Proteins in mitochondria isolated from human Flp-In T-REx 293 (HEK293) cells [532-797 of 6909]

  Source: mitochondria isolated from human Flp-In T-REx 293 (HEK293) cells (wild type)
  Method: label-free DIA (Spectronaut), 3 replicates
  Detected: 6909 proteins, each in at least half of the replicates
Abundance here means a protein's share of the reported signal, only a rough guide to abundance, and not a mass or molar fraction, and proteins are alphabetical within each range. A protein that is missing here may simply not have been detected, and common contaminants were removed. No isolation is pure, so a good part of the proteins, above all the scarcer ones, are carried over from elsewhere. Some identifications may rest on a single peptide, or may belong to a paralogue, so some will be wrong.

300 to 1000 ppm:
  ABCD3
  ACADSB
  ACSL3
  AK3
  ALDH1B1
  ALG13
  ARF6
  ARPC3
  ASAH1
  ATP2B1
  ATP6V0D1
  ATPAF1
  CARS2
  CAT
  CD276
  CHCHD1
  CHMP1A
  CISD1
  CLPP
  CLPX
  CLTC
  COLGALT1
  CPVL
  CTNNA1
  CUTA
  CYB5A
  CYFIP2
  DAP3
  DDRGK1
  DDX39A
  DNAAF2
  DNAJB11
  DNAJC9
  DSG2
  DYNLRB1
  EIF1AX
  EIF4A1
  ELAVL1
  EMC4
  EPB41
  EPHX1
  ERLIN2
  ESYT1
  FAF2
  FKBP10
  FLOT1
  G3BP1
  GNAI1
  GNS
  GOLGA7
  HDHD5
  HIBADH
  HK1
  HLA-C
  HMGB3
  HMOX2
  HNRNPA0
  HNRNPDL
  HRAS
  HSD17B12
  IGF2BP1
  IQGAP1
  KHSRP
  KLC2
  KRT19
  LIN7A
  LRPAP1
  LSM3
  MACROD1
  MACROH2A1
  MMAB
  MOGS
  MPDU1
  MPZL1
  MRPL14
  MRPL40
  MRPL43
  MRPL45
  MRPL46
  MRPL9
  MRPS15
  MRPS16
  MRPS18A
  MRPS22
  MRPS31
  MRPS7
  MRRF
  MT-ATP6
  MTHFD2
  MTX1
  NAXE
  NCSTN
  NDUFB6
  NDUFB7
  NDUFC2
  NDUFS1
  NNT
  NPM1
  NRAS
  NSDHL
  NSF
  NUDT19
  OCLN
  OXA1L
  P4HA1
  PAICS
  PALS2
  PARK7
  PARP1
  PET100
  PGD
  PGK1
  PHGDH
  PLSCR3
  POLDIP2
  PTBP1
  PTGES3
  PTTG1IP
  PYCR1
  RAB21
  RAB2A
  RAB2B
  RAB5B
  RAB6A
  RANBP1
  RAP1A
  RPL35
  RPL35A
  RPL36A/RPL36AL
  RPS15A
  RPS27
  RPS27L
  RTN4
  SCARB2
  SCP2
  SCRIB
  SDF4
  SDHC
  SEC61A1
  SKP1
  SLC38A2
  SLC39A14
  SLC7A5
  SMIM8
  SPCS2
  SPTBN1
  SRSF2
  SURF4
  SYNJ2BP
  TFRC
  TIMM9
  TMED5
  TMEM230
  TOMM70
  TPI1
  TPM1
  TST
  TUBA8
  UBE2N
  YBEY
  YWHAZ
  ZMYM3

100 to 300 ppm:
  AFG3L2
  AGPS
  ALDH3A2
  AP2A1
  AP2B1
  AP2M1
  ARL8B
  B4GAT1
  CAPZB
  CCDC47
  CDK1
  CLTCL1
  CMTM3
  CTTN
  DHX30
  DNAJC19
  DPYSL2
  ERO1A
  EWSR1
  FDX1
  FDXR
  FKBP2
  FUS
  GLRX3
  GOLM1
  GPI
  HEXA
  HINT2
  HNRNPL
  HNRNPM
  IDH3B
  IER3IP1
  IKBIP
  ILF3
  IVD
  JAGN1
  JUP
  KRT18
  MCCC2
  MESD
  MRPL11
  MRPL13
  MRPL19
  MRPL37
  MTHFD1
  MXRA7
  MYO1C
  NAMPT
  NCBP2AS2
  NDUFA9
  NDUFS4
  NIPSNAP2
  PCMT1
  PDLIM1
  PEX14
  PITRM1
  PODXL
  PRDX6
  PTGFRN
  PTPN1
  RAB18
  RABAC1
  RANGAP1
  RER1
  RHOG
  RPL34
  RPL9
  RPS16
  RPS3A
  SAMM50
  SCAMP4
  SCARB1
  SDC1
  SEC11A
  SEC63
  SERBP1
  SFT2D3
  SFXN3
  SIGMAR1
  SLC25A12
  SLC25A24
  SLC29A1
  SLC35A4
  SNRPD2
  SNRPD3
  SNRPGP15/SNRPG
  SUCLG2
  TBCA
  TBRG4
  TIMM21
  TKT
  TM9SF2
  TM9SF3
  TXN
  TXN2
  UCHL1
  UQCC2
  UQCC6
  UQCR10
  VCP
  YIPF4
  YIPF5
  YWHAQ
  ZBTB48